Amino acid permease, putative (LDBPK_220100), Leishmania donovani [E9BFM9]

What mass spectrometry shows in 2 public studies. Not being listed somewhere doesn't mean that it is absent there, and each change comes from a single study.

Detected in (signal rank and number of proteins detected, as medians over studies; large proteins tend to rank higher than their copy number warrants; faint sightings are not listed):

• cultured cells — rank 1000 of 5800 (2 studies, 520 to 1500)

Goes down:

• 24 h putrescine starvation vs putrescine-supplemented 0 h, in Leishmania donovani ornithine decarboxylase deletion (del-odc) promastigotes: 3-fold (n=3)
• 48 h putrescine starvation vs putrescine-supplemented 0 h, in Leishmania donovani ornithine decarboxylase deletion (del-odc) promastigotes: 3.8-fold (n=3)
• 24 h spermidine starvation vs spermidine-supplemented 0 h, in Leishmania donovani spermidine synthase deletion (del-spdsyn) promastigotes: 2.3-fold (n=3)
• 48 h spermidine starvation vs spermidine-supplemented 0 h, in Leishmania donovani spermidine synthase deletion (del-spdsyn) promastigotes: 3.5-fold (n=3)